# NUP54, Nucleoporin 54 in Equus caballus

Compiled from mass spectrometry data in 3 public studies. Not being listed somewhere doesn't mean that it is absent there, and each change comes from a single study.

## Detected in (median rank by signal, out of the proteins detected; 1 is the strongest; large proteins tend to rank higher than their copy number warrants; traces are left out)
• myofibroblasts: #2100 of 3200 (1 study)
• superficial digital flexor tendon: #2800 of 4600 (1 study)
• deep digital flexor tendon: #2600 of 3900 (1 study)
• common digital extensor tendon: #2600 of 3800 (1 study)
• right atrium: #3000 of 4800 (1 study)
• left ventricle: #2900 of 4500 (1 study)
• left atrium: #3100 of 4500 (1 study)
• right ventricle: #3100 of 4600 (1 study)